# CIAO1 Probable cytosolic iron-sulfur protein assembly protein CIAO1 in Homo sapiens [O76071] (entries 1 to 211 of 634)

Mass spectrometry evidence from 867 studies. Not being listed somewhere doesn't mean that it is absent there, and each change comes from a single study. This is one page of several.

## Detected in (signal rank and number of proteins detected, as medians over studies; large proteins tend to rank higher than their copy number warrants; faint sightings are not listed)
  intrahepatic cholangiocarcinoma cell lines — rank 540 of 2700 (1 study)
  Flp-In 293 cells — rank 960 of 7700 (1 study)
  OV81.2 cells — rank 960 of 7200 (1 study)
  LM3 cells — rank 920 of 5300 (1 study)
  1321N1 cells — rank 1400 of 11000 (1 study)
  OPM-2 cells — rank 1300 of 8100 (1 study)
  HEK293 Flp-In cells — rank 1300 of 8400 (1 study)
  aortic smooth muscle cells — rank 1000 of 5300 (1 study)
  lymphoma cell lines — rank 1400 of 9100 (1 study)
  QBI-293 cells — rank 1200 of 7000 (1 study)
  SCaBER cells — rank 1200 of 5400 (1 study)
  hTERT RPE-1 cells — rank 1300 of 7100 (3 studies, 920 to 2900)
  MD55A3 cells — rank 1400 of 7700 (1 study)
  limbal epithelial stem cells — rank 1100 of 4100 (1 study)
  SK-MEL-147 cells — rank 1500 of 8000 (1 study)
  vertebra bone marrow — rank 1200 of 5400 (1 study)
  low-grade serous ovarian cancer cells — rank 980 of 3400 (1 study)
  Caki-1 cells — rank 990 of 3400 (1 study)
  trophectoderm-like cells — rank 1600 of 8600 (1 study)
  iPSC-derived macrophages — rank 1200 of 5300 (3 studies, 1200 to 1800)
  hESC-derived organoids — rank 1500 of 7200 (1 study)
  anterior lens capsule — rank 1300 of 5500 (1 study)
  NCI-H292 cells — rank 1400 of 6000 (1 study)
  mature monocyte-derived dendritic cells (Homo sapiens with human herpesvirus 1) — rank 1100 of 3800 (1 study)
  imBMEP-A cells — rank 1100 of 3500 (1 study)
  A2780 cells — rank 1600 of 7300 (3 studies, 1500 to 2000)
  LP-1 cells — rank 1600 of 8100 (1 study)
  A431 cells — rank 1600 of 7900 (3 studies, 1600 to 3300)
  KM12SM cells — rank 1500 of 6700 (1 study)
  CD8+ T cells — rank 1000 of 2900 (1 study)
  KM12C cells — rank 1600 of 6800 (1 study)
  HL-60 cells — rank 1500 of 5500 (4 studies, 1100 to 2600)
  AGS cells — rank 1500 of 5300 (3 studies, 1400 to 1800)
  OECM-1 cells — rank 1600 of 6700 (1 study)
  ECRF24 cells — rank 1200 of 3300 (1 study)
  ML-2 cells — rank 1500 of 5800 (1 study)
  2-cell embryo — rank 1600 of 6100 (1 study)
  ACHN cells — rank 1200 of 3400 (1 study)
  microglia — rank 1700 of 7200 (1 study)
  SK-MEL-2 cells — rank 1700 of 6600 (1 study)
  Panc 10.05 cells — rank 1500 of 5500 (1 study)
  retinal pigment epithelium — rank 1700 of 7100 (1 study)
  MUTZ-3 cells — rank 1300 of 4200 (1 study)
  mature monocyte-derived dendritic cells (Homo sapiens with human herpesvirus 2) — rank 1300 of 3800 (1 study)
  NCI-H660 cells — rank 2000 of 9500 (1 study)
  IMR-90 cells — rank 1800 of 7500 (1 study)
  ME-1 cells — rank 1600 of 5800 (1 study)
  SUP-T1 cells — rank 1200 of 3100 (1 study)
  monocyte-derived mature dendritic cells (Homo sapiens with Human alphaherpesvirus 1) — rank 1300 of 3900 (1 study)
  MEG-01 cells — rank 1800 of 7300 (2 studies, 1400 to 2200)
  jejunal enteroids — rank 1700 of 6700 (1 study)
  monocyte-derived mature dendritic cells (Homo sapiens with Human alphaherpesvirus 2) — rank 1300 of 3900 (1 study)
  H1299 cells — rank 1800 of 7300 (3 studies, 1600 to 3200)
  H9 embryonic stem cells — rank 1500 of 4600 (1 study)
  NT2-D1 cells — rank 1500 of 4800 (1 study)
  naive pluripotent stem cells — rank 1400 of 4300 (1 study)
  SK-MEL-28 cells — rank 2300 of 11000 (1 study)
  KG-1 cells — rank 1700 of 6000 (1 study)
  PSN1 cells — rank 2100 of 8900 (1 study)
  SKM-1 cells — rank 1700 of 6000 (1 study)
  U2OS cells — rank 1700 of 5900 (16 studies, middle half 1400 to 2300)
  neuroepithelial stem cells — rank 1300 of 3200 (1 study)
  iPSC-derived myoblasts — rank 1700 of 5700 (1 study)
  SIG-M5 cells — rank 1700 of 5800 (1 study)
  SW620 cells — rank 1800 of 6700 (4 studies, 1200 to 2700)
  mature monocyte-derived dendritic cells — rank 1400 of 3800 (1 study)
  adrenal gland — rank 1800 of 6300 (1 study)
  NCI-H929 cells — rank 2100 of 8500 (1 study)
  monocyte-derived mature dendritic cells — rank 1400 of 3900 (1 study)
  THP-1 cells — rank 1700 of 5900 (13 studies, middle half 1400 to 2600)
  T2 cells — rank 1600 of 4700 (1 study)
  OVCAR-3 cells — rank 2100 of 8700 (2 studies, 1700 to 2600)
  HPB-ALL cells — rank 1300 of 3200 (1 study)
  OE33 cells — rank 1700 of 5500 (1 study)
  PL-21 cells — rank 1800 of 5700 (1 study)
  LS180 cells — rank 2400 of 11000 (1 study)
  leukemic stem/progenitor cells — rank 2100 of 7800 (1 study)
  PLB-985 cells — rank 1800 of 5900 (1 study)
  KARPAS-45 cells — rank 1400 of 3400 (1 study)
  iPSC-derived microglia — rank 1700 of 5000 (2 studies, 1300 to 2000)
  meibomian gland carcinoma cells — rank 1400 of 3800 (1 study)
  UT-7 cells — rank 1800 of 5900 (1 study)
  DU145 cells — rank 1900 of 6200 (2 studies, 1500 to 2300)
  pancreatic cancer cells — rank 2000 of 7000 (2 studies, 1700 to 2300)
  PC-3 cells — rank 1900 of 6600 (8 studies, middle half 1700 to 2500)
  143B cells — rank 1600 of 4500 (1 study)
  RS4;11 cells — rank 1800 of 5800 (1 study)
  Ramos cells — rank 1800 of 5500 (4 studies, 1300 to 2100)
  KBM-7 cells — rank 2100 of 7500 (1 study)
  Caki-2 cells — rank 1400 of 3300 (1 study)
  MOLM-13 cells — rank 1800 of 5800 (3 studies, 950 to 2100)
  A549 cells (Homo sapiens with Simian adenovirus Y25 with Severe acute respiratory syndrome coronavirus 2) — rank 1900 of 6400 (1 study)
  EBC-1 cells — rank 2000 of 7100 (1 study)
  A431/CCKBR cells — rank 1400 of 3500 (1 study)
  testis — rank 1100 of 2000 (1 study)
  KG-1a cells — rank 1900 of 6000 (1 study)
  Panc-1 cells — rank 2000 of 6600 (5 studies, 1500 to 2300)
  MOLT-16 cells — rank 1400 of 3400 (1 study)
  MM6 cells — rank 1900 of 5900 (1 study)
  BJ-5ta cells — rank 2000 of 6400 (1 study)
  OV231 cells — rank 2100 of 7200 (1 study)
  LOUCY cells — rank 1500 of 3600 (1 study)
  OVCAR-8 cells — rank 1900 of 6300 (2 studies, 1700 to 2200)
  PEER cells — rank 1400 of 3400 (1 study)
  EGI-1 cells — rank 1900 of 5800 (1 study)
  Mono-Mac-6 cells — rank 1900 of 6000 (1 study)
  SW1990 cells — rank 2100 of 7000 (1 study)
  SK-BR-3 cells — rank 1800 of 5600 (3 studies, 1400 to 2100)
  Flp-In T-REx 293 cells — rank 2300 of 8300 (1 study)
  U937 cells — rank 1800 of 5400 (6 studies, 1300 to 2900)
  H441 cells — rank 2200 of 7700 (2 studies, 1700 to 2700)
  A549 cells — rank 2000 of 6500 (22 studies, middle half 1900 to 2500)
  CCRF-CEM cells — rank 1500 of 3600 (1 study)
  T47D cells — rank 1900 of 5600 (5 studies, 1200 to 3300)
  blastocyst — rank 1900 of 5800 (1 study)
  EOL-1 cells — rank 1900 of 5900 (1 study)
  A549-ACE2 cells (Homo sapiens with Severe acute respiratory syndrome coronavirus 2) — rank 1900 of 5700 (3 studies, 1800 to 4300)
  OKF6/TERT1 cells — rank 1600 of 4100 (1 study)
  JHOC-5 cells — rank 2100 of 6900 (2 studies, 1800 to 2400)
  ALL-SIL cells — rank 1400 of 3300 (1 study)
  ES-2 cells — rank 1800 of 4800 (1 study)
  HFF-1 cells — rank 2000 of 6500 (2 studies, 1300 to 2800)
  SK-HEP-1 cells — rank 1500 of 3600 (1 study)
  cultured cancer cells — rank 2300 of 8300 (1 study)
  U-87 MG cells — rank 1800 of 5200 (4 studies, 1500 to 2500)
  K562 cells — rank 2000 of 6100 (20 studies, middle half 1700 to 2200)
  NB4 cells — rank 1800 of 4900 (2 studies, 1700 to 1900)
  1BR3-hTERT cells — rank 2200 of 7400 (1 study)
  SW48 cells — rank 1500 of 3400 (1 study)
  SK-N-BE(2)-C cells — rank 1800 of 4700 (1 study)
  iPSC-derived neurons — rank 2100 of 6800 (6 studies, 1400 to 2900)
  HCCLM3 cells — rank 2000 of 5800 (1 study)
  CaOV3 cells — rank 1800 of 5000 (1 study)
  Jurkat cells — rank 2000 of 5900 (18 studies, middle half 1700 to 2400)
  JeKo-1 cells — rank 1900 of 5500 (1 study)
  LS174T cells — rank 1800 of 4700 (2 studies, 1300 to 2200)
  differentiated neurons — rank 1500 of 3200 (1 study)
  germinal vesicle oocytes — rank 2000 of 6000 (1 study)
  mobilized peripheral blood CD34+ cells — rank 2400 of 8300 (1 study)
  HPNE cells — rank 1800 of 4900 (1 study)
  BT40 cells — rank 1800 of 4600 (1 study)
  293T cells (Homo sapiens with Severe acute respiratory syndrome coronavirus 2) — rank 2300 of 7600 (1 study)
  mesenchymal stem cells — rank 2100 of 6800 (3 studies, 1900 to 4000)
  HAP1 cells — rank 2200 of 7100 (11 studies, middle half 1500 to 3000)
  293T cells — rank 2300 of 7600 (1 study)
  induced pluripotent stem cells — rank 2300 of 7800 (13 studies, middle half 2000 to 2900)
  T-REx-293 cells — rank 2200 of 7100 (2 studies, 1700 to 2700)
  HEK293 cells — rank 2100 of 6200 (42 studies, middle half 1700 to 2500)
  MDA-MB-231-LM2 cells — rank 2000 of 5600 (1 study)
  LUHMES cells — rank 1800 of 4700 (2 studies, 1400 to 2200)
  placenta barrier model — rank 2200 of 7000 (1 study)
  endothelial cells — rank 1700 of 4300 (1 study)
  choroid plexus organoids — rank 2100 of 6300 (1 study)
  HMC3 cells — rank 2400 of 8100 (2 studies, 2100 to 2700)
  pancreatic stellate cells — rank 1700 of 4200 (1 study)
  dental pulp stem cells — rank 1800 of 4400 (1 study)
  BLM cells — rank 2300 of 7700 (1 study)
  primary hepatocytes — rank 2000 of 5400 (2 studies, 1900 to 2000)
  WM-266-4 cells — rank 1300 of 2500 (1 study)
  OCI-AML5 cells — rank 2000 of 5900 (1 study)
  A549-ACE2 cells (Homo sapiens with Severe acute respiratory syndrome-related coronavirus) — rank 2000 of 5700 (1 study)
  granulosa cells — rank 1900 of 5200 (2 studies, 1600 to 2200)
  CD34+ hematopoietic stem/progenitor cells — rank 2200 of 7000 (1 study)
  cultured adipocytes — rank 2100 of 6000 (1 study)
  macrophages — rank 1700 of 3900 (1 study)
  neural stem cells — rank 2500 of 8400 (2 studies, 2200 to 2700)
  AsPC-1 cells — rank 2000 of 5300 (2 studies, 1900 to 2100)
  SW480 and SW620 cells — rank 1600 of 3700 (1 study)
  MM.1S cells — rank 2000 of 5600 (8 studies, middle half 1600 to 2500)
  JJN-3 cells — rank 2500 of 8400 (1 study)
  bronchial epithelial cells (Homo sapiens with Severe acute respiratory syndrome coronavirus 2) — rank 2000 of 5400 (1 study)
  NIH:OVCAR-3 cells — rank 1900 of 4900 (1 study)
  SUM159PT cells — rank 2000 of 5600 (5 studies, 1400 to 3900)
  SNU-C5 cells (Homo sapiens with Escherichia coli) — rank 2600 of 9100 (1 study)
  colorectal tumor — rank 2700 of 10000 (1 study)
  bronchial epithelial cells (Homo sapiens with Severe acute respiratory syndrome-related coronavirus) — rank 2000 of 5400 (1 study)
  liver — rank 1900 of 4800 (14 studies, middle half 1800 to 2300)
  U1 cells (Homo sapiens with Human immunodeficiency virus 1) — rank 2200 of 6400 (1 study)
  MFM223 and MDA-MB-231 cells — rank 2300 of 6900 (1 study)
  THP-1 macrophages — rank 2000 of 5200 (6 studies, 1600 to 3700)
  CD4+CCR6+ T cells — rank 2000 of 5000 (1 study)
  cardiac microtissue — rank 1600 of 3300 (1 study)
  HEL92.1.7 cells — rank 2100 of 5800 (1 study)
  iPS cells — rank 2400 of 7100 (2 studies, 1700 to 3000)
  triple-negative breast cancer cells — rank 1300 of 2300 (1 study)
  OCI-AML3 cells — rank 1800 of 4300 (3 studies, 1600 to 2400)
  jejunal mucosa — rank 2200 of 6400 (1 study)
  OCI-AML2 cells — rank 2000 of 5200 (2 studies, 1700 to 2300)
  intestinal organoid monolayers (Homo sapiens with microbial community) — rank 2200 of 6300 (1 study)
  DLD-1 cells — rank 1900 of 4600 (7 studies, 1200 to 2300)
  tear fluid — rank 1500 of 2800 (2 studies, 1400 to 1600)
  NCI-H2030 cells — rank 2100 of 5600 (2 studies, 2000 to 2200)
  A-498 cells — rank 2100 of 5300 (2 studies, 1200 to 2900)
  embryonic stem cells — rank 2500 of 8100 (4 studies, 2300 to 4000)
  brain organoids (Homo sapiens with Oropouche virus) — rank 2000 of 5200 (1 study)
  RCC4 cells — rank 2200 of 6300 (1 study)
  RKO cells — rank 2200 of 5900 (7 studies, 1500 to 3400)
  OVSAHO cells — rank 2000 of 5000 (1 study)
  UM-UC-3 cells — rank 1800 of 4100 (2 studies, 1500 to 2200)
  MRC-5 cells (Homo sapiens with Simian adenovirus Y25 with Severe acute respiratory syndrome coronavirus 2) — rank 2200 of 5900 (1 study)
  hepatocyte spheroids — rank 1700 of 3700 (1 study)
  SCC13 cells — rank 1900 of 4400 (1 study)
  Caco-2 cells (Homo sapiens with Severe acute respiratory syndrome coronavirus 2) — rank 2000 of 5100 (4 studies, 1600 to 2600)
  PL45 cells — rank 1400 of 2500 (1 study)
  NCI-H1975 cells — rank 2100 of 5500 (2 studies, 2000 to 2200)
  IGROV1 cells — rank 2000 of 5200 (1 study)
  A549-ACE2 cells — rank 2100 of 5700 (3 studies, 1700 to 4400)
  MRC-5 cells — rank 2200 of 5900 (1 study)
  lentoid bodies — rank 2700 of 8700 (1 study)
  jejunal enterocytes — rank 2200 of 6200 (1 study)
  RPMI-8226 cells — rank 2300 of 6200 (2 studies, 2200 to 2300)